## Proteins in crude mitochondrial fractions from mouse brown adipose tissue (rows 1–237 of 712)

Mitochondria were isolated from the brown adipose tissue of C3H mice by differential centrifugation. Such crude pellets also carry some peroxisomes and other organelles of similar density. Spectra were matched only against a catalogue of known mitochondrial proteins (MitoCarta 2.0), so proteins outside that catalogue are not reported. Brown fat mitochondria specialise in heat production through uncoupling protein 1 (UCP1), which lets protons leak back across the inner membrane without making ATP.

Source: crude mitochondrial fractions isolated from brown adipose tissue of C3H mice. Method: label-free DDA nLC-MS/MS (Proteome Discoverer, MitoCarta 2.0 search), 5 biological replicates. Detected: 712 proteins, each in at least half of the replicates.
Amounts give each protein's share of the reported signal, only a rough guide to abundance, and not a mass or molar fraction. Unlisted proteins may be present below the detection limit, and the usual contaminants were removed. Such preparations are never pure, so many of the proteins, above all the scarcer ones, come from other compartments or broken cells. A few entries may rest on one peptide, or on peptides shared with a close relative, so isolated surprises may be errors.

Aco2 (Aconitate hydratase, mitochondrial): 8.5%, annotated in: mitochondrion; Hadha (Trifunctional enzyme subunit alpha, mitochondrial): 6.3%, annotated in: mitochondrion; Acaa2 (3-ketoacyl-CoA thiolase, mitochondrial): 4.7%, annotated in: mitochondrion; Uqcrc2 (Cytochrome b-c1 complex subunit 2, mitochondrial): 2.6%, annotated in: mitochondrion; Mdh2 (Malate dehydrogenase, mitochondrial): 2.4%, annotated in: mitochondrion; Sdha (Succinate dehydrogenase [ubiquinone] flavoprotein subunit, mitochondrial): 2.3%, annotated in: mitochondrion; Acadm (Medium-chain specific acyl-CoA dehydrogenase, mitochondrial): 2.2%, annotated in: mitochondrion; Etfb (Electron transfer flavoprotein subunit beta): 2.2%, annotated in: mitochondrion; Acadvl (Very long-chain specific acyl-CoA dehydrogenase, mitochondrial): 2%, annotated in: mitochondrion; Acadl (Long-chain specific acyl-CoA dehydrogenase, mitochondrial): 2%, annotated in: mitochondrion; Uqcrc1 (Cytochrome b-c1 complex subunit 1, mitochondrial): 1.9%, annotated in: mitochondrion; Pdhb (Pyruvate dehydrogenase E1 component subunit beta, mitochondrial): 1.8%, annotated in: mitochondrion; Hspd1 (60 kDa heat shock protein, mitochondrial): 1.7%, annotated in: mitochondrion; Ucp1 (Mitochondrial brown fat uncoupling protein 1): 1.6%, annotated in: mitochondrion; Atp5f1a (ATP synthase F(1) complex subunit alpha, mitochondrial): 1.6%, annotated in: mitochondrion and cell membrane; Etfa (Electron transfer flavoprotein subunit alpha, mitochondrial): 1.5%, annotated in: mitochondrion; Dld (Dihydrolipoyl dehydrogenase, mitochondrial): 1.4%, annotated in: mitochondrion and nucleus; NP_001156418: 1.4%; Etfdh (Electron transfer flavoprotein-ubiquinone oxidoreductase, mitochondrial): 1.4%, annotated in: mitochondrion; Sucla2 (Succinate--CoA ligase [ADP-forming] subunit beta, mitochondrial): 1.3%, annotated in: mitochondrion; Idh3a (Isocitrate dehydrogenase [NAD] subunit alpha, mitochondrial): 1.3%, annotated in: mitochondrion; Pdha1 (Pyruvate dehydrogenase E1 component subunit alpha, somatic form, mitochondrial): 1.2%, annotated in: mitochondrion; Acat1 (Acetyl-CoA acetyltransferase, mitochondrial): 1.1%, annotated in: mitochondrion.
Dlat (Dihydrolipoyllysine-residue acetyltransferase component of pyruvate dehydrogenase complex, mitochondrial): 1.1%, annotated in: mitochondrion; Hadh (Hydroxyacyl-coenzyme A dehydrogenase, mitochondrial): 1.1%, annotated in: mitochondrion and nucleus; Echs1 (Enoyl-CoA hydratase, mitochondrial): 1%, annotated in: mitochondrion; Suclg1 (Succinate--CoA ligase [ADP/GDP-forming] subunit alpha, mitochondrial): 1%, annotated in: mitochondrion; Acads (Short-chain specific acyl-CoA dehydrogenase, mitochondrial): 0.93%, annotated in: mitochondrion; Atp5f1b (ATP synthase F(1) complex catalytic subunit beta, mitochondrial): 0.92%, annotated in: mitochondrion; Cs (Citrate synthase, mitochondrial): 0.89%, annotated in: mitochondrion; NP_570954: 0.88%; Cyc1 (Cytochrome c1, heme protein, mitochondrial): 0.84%, annotated in: mitochondrion; Hspa9 (Stress-70 protein, mitochondrial): 0.8%, annotated in: mitochondrion and nucleus; Acsl1 (Long-chain-fatty-acid--CoA ligase 1): 0.78%, annotated in: mitochondrion and peroxisome; Decr1 (2,4-dienoyl-CoA reductase [(3E)-enoyl-CoA-producing], mitochondrial): 0.78%, annotated in: mitochondrion; Fh (Fumarate hydratase, mitochondrial): 0.78%, annotated in: mitochondrion and cytoplasm; Sdhb (Succinate dehydrogenase [ubiquinone] iron-sulfur subunit, mitochondrial): 0.74%, annotated in: mitochondrion; Cycs (Cytochrome c, somatic): 0.73%, annotated in: mitochondrion; Pcca (Propionyl-CoA carboxylase alpha chain, mitochondrial): 0.73%, annotated in: mitochondrion; Sod2 (Superoxide dismutase [Mn], mitochondrial): 0.7%, annotated in: mitochondrion; Idh3g (Isocitrate dehydrogenase [NAD] subunit gamma 1, mitochondrial): 0.7%, annotated in: mitochondrion; NP_080495 (GeneID:67530 Uqcrb): 0.7%; Hspe1 (10 kDa heat shock protein, mitochondrial): 0.69%, annotated in: mitochondrion; Dlst (Dihydrolipoyllysine-residue succinyltransferase component of 2-oxoglutarate dehydrogenase complex, mitochondrial): 0.66%, annotated in: mitochondrion and nucleus; Crat (Carnitine O-acetyltransferase): 0.49%, annotated in: endoplasmic reticulum and peroxisome; Cpt2 (Carnitine O-palmitoyltransferase 2, mitochondrial): 0.49%, annotated in: mitochondrion.
Phb2 (Prohibitin-2): 0.46%, annotated in: mitochondrion and cytoplasm; Gatd3 (Glutamine amidotransferase-like class 1 domain-containing protein 3, mitochondrial): 0.44%, annotated in: mitochondrion; Aldh6a1 (Methylmalonate-semialdehyde/malonate-semialdehyde dehydrogenase [acylating], mitochondrial): 0.42%, annotated in: mitochondrion; Tufm (Elongation factor Tu, mitochondrial): 0.42%, annotated in: mitochondrion; Idh2 (Isocitrate dehydrogenase [NADP], mitochondrial): 0.42%, annotated in: mitochondrion; Uqcrfs1 (Cytochrome b-c1 complex subunit Rieske, mitochondrial): 0.42%, annotated in: mitochondrion; Phb1 (Prohibitin 1): 0.39%, annotated in: mitochondrion and nucleus; Vdac1 (Non-selective voltage-gated ion channel VDAC1): 0.38%, annotated in: mitochondrion and cell membrane; Slc25a20 (Mitochondrial carnitine/acylcarnitine carrier protein): 0.38%, annotated in: mitochondrion; Uqcrq (Cytochrome b-c1 complex subunit 8): 0.37%, annotated in: mitochondrion; Aldh2 (Aldehyde dehydrogenase, mitochondrial): 0.37%, annotated in: mitochondrion; Mccc1 (Methylcrotonoyl-CoA carboxylase subunit alpha, mitochondrial): 0.35%, annotated in: mitochondrion; Chchd3 (MICOS complex subunit Mic19): 0.35%, annotated in: mitochondrion and cytoplasm; Ech1 (Delta(3,5)-Delta(2,4)-dienoyl-CoA isomerase, mitochondrial): 0.34%, annotated in: mitochondrion and peroxisome; Eci1 (Enoyl-CoA delta isomerase 1, mitochondrial): 0.33%, annotated in: mitochondrion; Glud1 (Glutamate dehydrogenase 1, mitochondrial): 0.31%, annotated in: mitochondrion and endoplasmic reticulum; Cox5a (Cytochrome c oxidase subunit 5A, mitochondrial): 0.31%, annotated in: mitochondrion; Aifm1 (Apoptosis-inducing factor 1, mitochondrial): 0.31%, annotated in: mitochondrion and cytoplasm; Pccb (Propionyl-CoA carboxylase beta chain, mitochondrial): 0.31%, annotated in: mitochondrion; Slc25a5 (ADP/ATP translocase 2): 0.29%, annotated in: mitochondrion and membrane; Cox4i1 (Cytochrome c oxidase subunit 4 isoform 1, mitochondrial): 0.29%, annotated in: mitochondrion; Fasn (Fatty acid synthase): 0.29%, annotated in: cytoplasm and melanosome; Ndufv1 (NADH dehydrogenase [ubiquinone] flavoprotein 1, mitochondrial): 0.27%, annotated in: mitochondrion.
Hsdl2 (Hydroxysteroid dehydrogenase-like protein 2): 0.25%, annotated in: peroxisome and mitochondrion; Ivd (Isovaleryl-CoA dehydrogenase, mitochondrial): 0.25%, annotated in: mitochondrion; Mtch2 (Mitochondrial carrier homolog 2): 0.25%, annotated in: mitochondrion; NP_034072: 0.25%; Prdx3 (Thioredoxin-dependent peroxide reductase, mitochondrial): 0.24%, annotated in: mitochondrion and cytoplasm; Letmd1 (LETM1 domain-containing protein 1): 0.24%, annotated in: mitochondrion and nucleus; Prdx5 (Peroxiredoxin-5, mitochondrial): 0.23%, annotated in: mitochondrion and cytoplasm; Cpt1b (Carnitine O-palmitoyltransferase 1, muscle isoform): 0.23%, annotated in: mitochondrion; Pdhx (Pyruvate dehydrogenase protein X component, mitochondrial): 0.22%, annotated in: mitochondrion; NP_084363 (GeneID:78330 Ndufv3): 0.22%; NP_031559 (GeneID:12039 Bckdha): 0.22%; Cat (Catalase): 0.22%, annotated in: peroxisome; Acot2 (Acyl-coenzyme A thioesterase 2, mitochondrial): 0.21%, annotated in: mitochondrion; Hibch (3-hydroxyisobutyryl-CoA hydrolase, mitochondrial): 0.21%, annotated in: mitochondrion; Lonp1 (Lon protease homolog, mitochondrial): 0.21%, annotated in: mitochondrion; Slc25a3 (Solute carrier family 25 member 3): 0.2%, annotated in: mitochondrion; Vdac2 (Non-selective voltage-gated ion channel VDAC2): 0.2%, annotated in: mitochondrion and membrane; Ndufa5 (NADH dehydrogenase [ubiquinone] 1 alpha subcomplex subunit 5): 0.2%, annotated in: mitochondrion; Clybl (Citramalyl-CoA lyase, mitochondrial): 0.2%, annotated in: mitochondrion; Hibadh (3-hydroxyisobutyrate dehydrogenase, mitochondrial): 0.19%, annotated in: mitochondrion; Dbt (Lipoamide acyltransferase component of branched-chain alpha-keto acid dehydrogenase complex, mitochondrial): 0.19%, annotated in: mitochondrion; Ndufs2 (NADH dehydrogenase [ubiquinone] iron-sulfur protein 2, mitochondrial): 0.18%, annotated in: mitochondrion; Hk2 (Hexokinase-2): 0.17%, annotated in: mitochondrion and cytoplasm.
Cox6b1 (Cytochrome c oxidase subunit 6B1): 0.17%, annotated in: mitochondrion; Cisd1 (CDGSH iron-sulfur domain-containing protein 1): 0.17%, annotated in: mitochondrion; Acsf2 (Medium-chain acyl-CoA ligase ACSF2, mitochondrial): 0.16%, annotated in: mitochondrion; Ak2 (Adenylate kinase 2, mitochondrial): 0.16%, annotated in: mitochondrion; Ndufa10 (NADH dehydrogenase [ubiquinone] 1 alpha subcomplex subunit 10, mitochondrial): 0.15%, annotated in: mitochondrion; Mccc2 (Methylcrotonoyl-CoA carboxylase beta chain, mitochondrial): 0.15%, annotated in: mitochondrion; Ndufs6 (NADH dehydrogenase [ubiquinone] iron-sulfur protein 6, mitochondrial): 0.15%, annotated in: mitochondrion; Suclg2 (Succinate--CoA ligase [GDP-forming] subunit beta, mitochondrial): 0.15%, annotated in: mitochondrion; Ndufa8 (NADH dehydrogenase [ubiquinone] 1 alpha subcomplex subunit 8): 0.15%, annotated in: mitochondrion; Scp2 (Sterol carrier protein 2): 0.14%, annotated in: cytoplasm and peroxisome; Ndufb4 (NADH dehydrogenase [ubiquinone] 1 beta subcomplex subunit 4): 0.14%, annotated in: mitochondrion; Grpel1 (GrpE protein homolog 1, mitochondrial): 0.14%, annotated in: mitochondrion; Tst (Thiosulfate sulfurtransferase): 0.13%, annotated in: mitochondrion; Dhrs4 (Dehydrogenase/reductase SDR family member 4): 0.13%, annotated in: peroxisome; Coq6 (Ubiquinone biosynthesis monooxygenase COQ6, mitochondrial): 0.13%, annotated in: mitochondrion and Golgi; Pdk4 ([Pyruvate dehydrogenase (acetyl-transferring)] kinase isozyme 4, mitochondrial): 0.13%, annotated in: mitochondrion; Hsd17b8 ((3R)-3-hydroxyacyl-CoA dehydrogenase): 0.13%, annotated in: mitochondrion; NP_058043: 0.12%; Cox6a1 (Cytochrome c oxidase subunit 6A1, mitochondrial): 0.12%, annotated in: mitochondrion; Apool (MICOS complex subunit Mic27): 0.11%, annotated in: mitochondrion; Trap1 (Heat shock protein 75 kDa, mitochondrial): 0.11%, annotated in: mitochondrion; Atp5pb (ATP synthase peripheral stalk subunit b, mitochondrial): 0.11%, annotated in: mitochondrion; Opa1 (Dynamin-like GTPase OPA1, mitochondrial): 0.11%, annotated in: mitochondrion.
Ndufa2 (NADH dehydrogenase [ubiquinone] 1 alpha subcomplex subunit 2): 0.11%, annotated in: mitochondrion; Ndufa9 (NADH dehydrogenase [ubiquinone] 1 alpha subcomplex subunit 9, mitochondrial): 0.11%, annotated in: mitochondrion; Slc25a4 (ADP/ATP translocase 1): 0.11%, annotated in: mitochondrion and membrane; Atp5pd (ATP synthase peripheral stalk subunit d, mitochondrial): 0.11%, annotated in: mitochondrion; Atad3a (ATPase family AAA domain-containing protein 3A): 0.11%, annotated in: mitochondrion; Kgd4 (Alpha-ketoglutarate dehydrogenase component 4): 0.11%, annotated in: mitochondrion; Acot13 (Acyl-coenzyme A thioesterase 13): 0.11%, annotated in: cytoplasm and cytosol; Atp5f1c (ATP synthase F(1) complex subunit gamma, mitochondrial): 0.1%, annotated in: mitochondrion; Mmut (Methylmalonyl-CoA mutase, mitochondrial): 0.1%, annotated in: mitochondrion and cytoplasm; Hsd17b4 (Peroxisomal multifunctional enzyme type 2): 0.099%, annotated in: peroxisome; Lrpprc (Leucine-rich PPR motif-containing protein, mitochondrial): 0.098%, annotated in: mitochondrion and nucleus; Atp5po (ATP synthase peripheral stalk subunit OSCP, mitochondrial): 0.097%, annotated in: mitochondrion; Cox6c (Cytochrome c oxidase subunit 6C): 0.095%, annotated in: mitochondrion; Ndufb8 (NADH dehydrogenase [ubiquinone] 1 beta subcomplex subunit 8, mitochondrial): 0.093%, annotated in: mitochondrion; Letm1 (Mitochondrial proton/calcium exchanger protein): 0.093%, annotated in: mitochondrion; Micos13 (MICOS complex subunit MIC13): 0.092%, annotated in: mitochondrion; Mecr (Enoyl-[acyl-carrier-protein] reductase, mitochondrial): 0.091%, annotated in: mitochondrion; Slc25a1 (Tricarboxylate transport protein, mitochondrial): 0.089%, annotated in: mitochondrion; Ndufv2 (NADH dehydrogenase [ubiquinone] flavoprotein 2, mitochondrial): 0.087%, annotated in: mitochondrion; Auh (Methylglutaconyl-CoA hydratase, mitochondrial): 0.086%, annotated in: mitochondrion; Acad9 (Complex I assembly factor ACAD9, mitochondrial): 0.085%, annotated in: mitochondrion; Echdc1 (Ethylmalonyl-CoA decarboxylase): 0.084%, annotated in: cytoplasm and cytosol; Tkt (Transketolase): 0.081%.
Ak3 (GTP:AMP phosphotransferase AK3, mitochondrial): 0.08%, annotated in: mitochondrion; Mrpl12 (Large ribosomal subunit protein bL12m): 0.079%, annotated in: mitochondrion; Cbr4 (3-oxoacyl-[acyl-carrier-protein] reductase): 0.078%, annotated in: mitochondrion; Fahd2a (Oxaloacetate tautomerase Fahd2a, mitochondrial): 0.078%, annotated in: mitochondrion; Mgst1 (Microsomal glutathione S-transferase 1): 0.077%, annotated in: endoplasmic reticulum and mitochondrion; Ndufab1 (Acyl carrier protein, mitochondrial): 0.077%, annotated in: mitochondrion; Timm44 (Mitochondrial import inner membrane translocase subunit TIM44): 0.075%, annotated in: mitochondrion; Mpc1 (Mitochondrial pyruvate carrier 1): 0.075%, annotated in: mitochondrion; Ndufb3 (NADH dehydrogenase [ubiquinone] 1 beta subcomplex subunit 3): 0.074%, annotated in: mitochondrion; Iars2 (Isoleucine--tRNA ligase, mitochondrial): 0.073%, annotated in: mitochondrion; Cisd3 (CDGSH iron-sulfur domain-containing protein 3, mitochondrial): 0.073%, annotated in: mitochondrion; Ppif (Peptidyl-prolyl cis-trans isomerase F, mitochondrial): 0.071%, annotated in: mitochondrion; Bcat2 (Branched-chain-amino-acid aminotransferase, mitochondrial): 0.069%, annotated in: mitochondrion; Oxct1 (Succinyl-CoA:3-ketoacid coenzyme A transferase 1, mitochondrial): 0.069%, annotated in: mitochondrion; Samm50 (Sorting and assembly machinery component 50 homolog): 0.068%, annotated in: mitochondrion and cytoplasm; Ndufs5 (NADH dehydrogenase [ubiquinone] iron-sulfur protein 5): 0.067%, annotated in: mitochondrion; Maob (Amine oxidase [flavin-containing] B): 0.067%, annotated in: mitochondrion; Vwa8 (von Willebrand factor A domain-containing protein 8): 0.066%, annotated in: mitochondrion; Aldh4a1 (Delta-1-pyrroline-5-carboxylate dehydrogenase, mitochondrial): 0.065%, annotated in: mitochondrion; Slc25a11 (Mitochondrial 2-oxoglutarate/malate carrier protein): 0.064%, annotated in: mitochondrion; Cyb5r3 (NADH-cytochrome b5 reductase 3): 0.063%, annotated in: endoplasmic reticulum and mitochondrion; Mpc2 (Mitochondrial pyruvate carrier 2): 0.062%, annotated in: mitochondrion; Apoo (MICOS complex subunit Mic26): 0.062%, annotated in: mitochondrion and endoplasmic reticulum.
Acad8 (Isobutyryl-CoA dehydrogenase, mitochondrial): 0.061%, annotated in: mitochondrion; Eci2 (Enoyl-CoA delta isomerase 2): 0.061%, annotated in: mitochondrion and peroxisome; Aldh9a1 (4-trimethylaminobutyraldehyde dehydrogenase): 0.06%, annotated in: cytoplasm and cytosol; Ptgr3 (Prostaglandin reductase-3): 0.058%, annotated in: peroxisome; Coq9 (Ubiquinone biosynthesis protein COQ9, mitochondrial): 0.057%, annotated in: mitochondrion; NP_001033088: 0.057%; NP_032121: 0.057%; Atp5me (ATP synthase F(0) complex subunit e, mitochondrial): 0.057%, annotated in: mitochondrion; Ppa2 (Inorganic pyrophosphatase 2, mitochondrial): 0.057%, annotated in: mitochondrion; Oxsm (3-oxoacyl-[acyl-carrier-protein] synthase, mitochondrial): 0.056%, annotated in: mitochondrion; Slc25a42 (Mitochondrial coenzyme A transporter SLC25A42): 0.056%, annotated in: mitochondrion; Ndufa13 (NADH dehydrogenase [ubiquinone] 1 alpha subcomplex subunit 13): 0.055%, annotated in: mitochondrion and nucleus; Ephx2 (Bifunctional epoxide hydrolase 2): 0.055%, annotated in: cytoplasm and peroxisome; Ehhadh (Peroxisomal bifunctional enzyme): 0.054%, annotated in: peroxisome; Acadsb (Short/branched chain specific acyl-CoA dehydrogenase, mitochondrial): 0.054%, annotated in: mitochondrion; Sod1 (Superoxide dismutase [Cu-Zn]): 0.052%, annotated in: cytoplasm and nucleus; Dhodh (Dihydroorotate dehydrogenase (quinone), mitochondrial): 0.052%, annotated in: mitochondrion; Cox7c (Cytochrome c oxidase subunit 7C, mitochondrial): 0.052%, annotated in: mitochondrion; Mtatp8 (ATP synthase F(0) complex subunit 8): 0.051%, annotated in: mitochondrion; Rmdn1 (Regulator of microtubule dynamics protein 1): 0.051%, annotated in: cytoplasm and cytoskeleton; Pmpcb (Mitochondrial-processing peptidase subunit beta): 0.05%, annotated in: mitochondrion; Atp5f1d (ATP synthase F(1) complex subunit delta, mitochondrial): 0.05%, annotated in: mitochondrion; Ndufs4 (NADH dehydrogenase [ubiquinone] iron-sulfur protein 4, mitochondrial): 0.05%, annotated in: mitochondrion.
Afg3l2 (Mitochondrial inner membrane m-AAA protease component AFG3L2): 0.049%, annotated in: mitochondrion; Ndufa7 (NADH dehydrogenase [ubiquinone] 1 alpha subcomplex subunit 7): 0.049%, annotated in: mitochondrion; Gstk1 (Glutathione S-transferase kappa 1): 0.049%, annotated in: mitochondrion; Timm50 (Mitochondrial import inner membrane translocase subunit TIM50): 0.048%, annotated in: mitochondrion; Bphl (Serine hydrolase BPHL): 0.048%, annotated in: mitochondrion; Atp5pf (ATP synthase peripheral stalk subunit F6, mitochondrial): 0.047%, annotated in: mitochondrion; Ndufs3 (NADH dehydrogenase [ubiquinone] iron-sulfur protein 3, mitochondrial): 0.047%, annotated in: mitochondrion; Atp5mg (ATP synthase F(0) complex subunit g, mitochondrial): 0.047%, annotated in: mitochondrion; Cox7a1 (Cytochrome c oxidase subunit 7A1, mitochondrial): 0.046%, annotated in: mitochondrion; Acss1 (Acetyl-coenzyme A synthetase 2-like, mitochondrial): 0.046%, annotated in: mitochondrion; Lap3 (Cytosol aminopeptidase): 0.045%, annotated in: cytoplasm; Cyb5a (Cytochrome b5): 0.045%, annotated in: endoplasmic reticulum and microsome membrane; Coa3 (Cytochrome c oxidase assembly factor 3 homolog, mitochondrial): 0.045%, annotated in: mitochondrion; Gapdh (Glyceraldehyde-3-phosphate dehydrogenase): 0.043%, annotated in: cytoplasm and cytosol; Ndufb9 (NADH dehydrogenase [ubiquinone] 1 beta subcomplex subunit 9): 0.042%, annotated in: mitochondrion; Ndufa12 (NADH dehydrogenase [ubiquinone] 1 alpha subcomplex subunit 12): 0.042%, annotated in: mitochondrion; Uqcr10 (Cytochrome b-c1 complex subunit 9): 0.042%, annotated in: mitochondrion; Ndufaf3 (NADH dehydrogenase [ubiquinone] 1 alpha subcomplex assembly factor 3): 0.042%, annotated in: nucleus and mitochondrion; Immt (MICOS complex subunit Mic60): 0.042%, annotated in: mitochondrion; Cox7a2 (Cytochrome c oxidase subunit 7A2, mitochondrial): 0.041%, annotated in: mitochondrion; Pitrm1 (Presequence protease, mitochondrial): 0.04%, annotated in: mitochondrion; Q8VE95 (UPF0598 protein C8orf82 homolog): 0.039%; Fdxr (NADPH:adrenodoxin oxidoreductase, mitochondrial): 0.038%, annotated in: mitochondrion.
Txnrd2 (Thioredoxin reductase 2, mitochondrial): 0.036%, annotated in: mitochondrion; Clpx (ATP-dependent clpX-like chaperone, mitochondrial): 0.036%, annotated in: mitochondrion; Hdhd3 (Haloacid dehalogenase-like hydrolase domain-containing protein 3): 0.035%; Gfm1 (Elongation factor G, mitochondrial): 0.035%, annotated in: mitochondrion; Hint2 (Adenosine 5'-monophosphoramidase HINT2): 0.034%, annotated in: mitochondrion; Cyb5b (Cytochrome b5 type B): 0.034%, annotated in: mitochondrion; NP_082172 (GeneID:71743 Coasy): 0.034%; Rmdn3 (Regulator of microtubule dynamics protein 3): 0.034%, annotated in: mitochondrion and cytoplasm; Acot9 (Acyl-coenzyme A thioesterase 9, mitochondrial): 0.034%, annotated in: mitochondrion; Ndufb2 (NADH dehydrogenase [ubiquinone] 1 beta subcomplex subunit 2, mitochondrial): 0.034%, annotated in: mitochondrion; Oat (Ornithine aminotransferase, mitochondrial): 0.033%, annotated in: mitochondrion; Ndufa4 (Cytochrome c oxidase subunit NDUFA4): 0.033%, annotated in: mitochondrion; Ndufv3 (NADH dehydrogenase [ubiquinone] flavoprotein 3, mitochondrial): 0.033%, annotated in: mitochondrion; Acsf3 (Malonate--CoA ligase ACSF3, mitochondrial): 0.032%, annotated in: mitochondrion; Sdhc (Succinate dehydrogenase cytochrome b560 subunit, mitochondrial): 0.032%, annotated in: mitochondrion; Hk1 (Hexokinase-1): 0.032%, annotated in: mitochondrion and cytoplasm; Pmpca (Mitochondrial-processing peptidase subunit alpha): 0.032%, annotated in: mitochondrion; Ndufc2 (NADH dehydrogenase [ubiquinone] 1 subunit C2): 0.032%, annotated in: mitochondrion; Coq5 (2-methoxy-6-polyprenyl-1,4-benzoquinol methylase, mitochondrial): 0.031%, annotated in: mitochondrion; Gpx4 (Phospholipid hydroperoxide glutathione peroxidase GPX4): 0.03%, annotated in: mitochondrion and cytoplasm; Ociad1 (OCIA domain-containing protein 1): 0.03%, annotated in: endosome; Fech (Ferrochelatase, mitochondrial): 0.03%, annotated in: mitochondrion; Got2 (Aspartate aminotransferase, mitochondrial): 0.03%, annotated in: mitochondrion and cell membrane.
Taco1 (Translational activator of cytochrome c oxidase 1): 0.03%, annotated in: mitochondrion; Afg1l (AFG1-like ATPase): 0.03%, annotated in: mitochondrion; Timm10 (Mitochondrial import inner membrane translocase subunit Tim10): 0.03%, annotated in: mitochondrion; Mrps22 (Small ribosomal subunit protein mS22): 0.029%, annotated in: mitochondrion; Mtarc2 (Mitochondrial amidoxime reducing component 2): 0.029%, annotated in: mitochondrion and peroxisome; Fdx1 (Adrenodoxin, mitochondrial): 0.028%, annotated in: mitochondrion; Sdr39u1 (Epimerase family protein SDR39U1): 0.028%.

Citric acid cycle enzymes such as aconitase, malate dehydrogenase and succinate dehydrogenase lead the list, together with many fatty acid beta-oxidation enzymes (Hadha, Acaa2, Acadm, Acadl, Acadvl) and the electron transfer flavoprotein system. This fits a tissue that burns fatty acids. Ucp1 ranks among the top fifteen proteins.